## Saccharomyces cerevisiae YMR130W (Uncharacterized protein YMR130W)

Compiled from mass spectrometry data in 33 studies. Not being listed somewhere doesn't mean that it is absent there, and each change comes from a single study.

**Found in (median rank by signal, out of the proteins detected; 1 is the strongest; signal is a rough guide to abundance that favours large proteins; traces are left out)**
- cultured cells — rank 2000 of 3600 (32 studies, middle half 1400 to 2300)

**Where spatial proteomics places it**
- mitochondrion — yeast cells

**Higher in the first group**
- clarified lysate of Saccharomyces cerevisiae BY4742 cells from log-phase culture | desiccated and rehydrated soluble fraction vs total lysate | 1.7-fold (n=3)

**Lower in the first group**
- soluble fraction of Saccharomyces cerevisiae cultures | 46 °C for 10 min vs 25 °C | 2.4-fold (n=3)
- soluble fraction of Saccharomyces cerevisiae cultures | 46 °C for 30 min vs 25 °C | quantified only in 25 °C (n=3)
- Saccharomyces cerevisiae cells | ethanol vs glucose as carbon source, wild type | 1.6-fold (n=4)
- mitochondria isolated from Saccharomyces cerevisiae YPH499 cells | Sam37 S194E,S199E,T201E phosphomimetic mutant vs wild type, both at 37 °C | 1.9-fold (n=4)